## Triticum aestivum PCI domain-containing protein (LOC123123848) [A0A3B6N2H4]

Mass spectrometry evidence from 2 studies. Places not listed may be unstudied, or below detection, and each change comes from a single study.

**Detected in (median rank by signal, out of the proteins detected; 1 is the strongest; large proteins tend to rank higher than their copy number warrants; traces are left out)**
• root: rank 300 of 6100 (1 study)
• leaf: rank 300 of 4100 (1 study)

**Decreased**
• drought (20% PEG-6000, 8 days) vs control [leaves of hydroponically grown wheat seedlings (cultivar Leningradskaya 6)]: 1.5-fold (n=3)